**PCYOX1, Prenylcysteine oxidase 1, Canis lupus**

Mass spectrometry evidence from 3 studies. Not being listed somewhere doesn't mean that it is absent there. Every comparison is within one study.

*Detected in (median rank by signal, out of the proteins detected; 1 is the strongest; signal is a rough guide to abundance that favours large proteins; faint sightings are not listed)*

- endothelial colony-forming cells	rank 1000 of 7200 (1 study)
- mammary tumor	rank 720 of 2000 (1 study)

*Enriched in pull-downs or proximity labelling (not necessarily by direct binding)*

- anti-GFP pull-downs from MDCK-C7 cells expressing tagged human claudins or GFP; claudin 18.2 pull-down vs GFP alone: quantified only in Claudin 18.2 (n=4)